== Zc2hc1a Zinc finger C2HC domain-containing protein 1A, Rattus norvegicus ==

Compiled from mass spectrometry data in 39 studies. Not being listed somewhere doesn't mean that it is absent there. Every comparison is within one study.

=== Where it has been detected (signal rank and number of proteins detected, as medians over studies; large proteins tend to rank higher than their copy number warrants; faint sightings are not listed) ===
- cortical neurons: rank 820 of 3300 (2 studies, 470 to 1200)
- frontal cortex: rank 1100 of 5800 (2 studies, 710 to 1500)
- nucleus accumbens: rank 1600 of 5900 (2 studies, 1100 to 2200)
- neurointermediate lobe of pituitary: rank 2000 of 7400 (2 studies, 1900 to 2100)
- brain: rank 1500 of 3900 (3 studies, 1100 to 1800)
- cultured neuronal cells: rank 2000 of 6300 (1 study)
- cerebral cortex: rank 1700 of 3900 (1 study)
- medial amygdala: rank 1900 of 4500 (1 study)
- neocortex: rank 1600 of 3300 (1 study)
- hippocampus: rank 1900 of 4600 (8 studies, middle half 1200 to 2000)
- cerebellum molecular layer: rank 2100 of 5100 (1 study)
- PC12 cells: rank 1900 of 3900 (1 study)
- cerebellar white matter: rank 2200 of 4900 (1 study)
- medial prefrontal cortex: rank 2200 of 4500 (1 study)
- spinal cord: rank 2800 of 6700 (2 studies, 2300 to 3300)
- Sertoli cells: rank 2500 of 4400 (1 study)
- R28 cells: rank 2500 of 4200 (1 study)
- glomerulus: rank 3300 of 6200 (1 study)
- spermatocytes: rank 2800 of 4300 (1 study)
- primitive heart tube: rank 3600 of 7100 (1 study)
- right atrium: rank 3400 of 5700 (1 study)
- heart: rank 3700 of 6500 (2 studies, 3300 to 4100)
- cardiomyocytes: rank 3500 of 5500 (1 study)
- bone marrow mesenchymal stromal cells: rank 4100 of 7300 (1 study)
- kidney tubules: rank 3700 of 5900 (1 study)
- heart primordium: rank 4200 of 7200 (1 study)
- left atrium: rank 3800 of 5600 (1 study)
- INS-1E cells: rank 5800 of 10000 (1 study)

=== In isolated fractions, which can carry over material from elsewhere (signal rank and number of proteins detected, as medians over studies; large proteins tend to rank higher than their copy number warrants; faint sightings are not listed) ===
- frontal cortex, synaptosomes: rank 710 of 6700 (1 study)

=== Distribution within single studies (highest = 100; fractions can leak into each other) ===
- fractions of INS-1E cells: cytoplasm 100, whole 31, nucleus 2, membranes 2

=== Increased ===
- hearts of young Sprague-Dawley rats, males and females pooled | doxorubicin vs saline | 2.6× (n=6)
- neonatal rat ventricular myocytes in culture | Tbx18 transduction vs GFP transduction | 1.3× (n=5)

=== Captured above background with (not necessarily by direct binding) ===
- streptavidin pull-downs of biotinylated proteins from cultured rat cortical neurons expressing BioID2 fusions | TTBK2 pull-down vs GFP control | 4× (n=3)

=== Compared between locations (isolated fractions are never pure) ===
- femoral bone tissue of rats | defect callus with scaffold vs contralateral bone, diabetic rats, 21 days | 2.3× higher (n=4)
- Rattus norvegicus INS-1E cells | cytoplasm vs total lysate | 2.6× higher (n=3)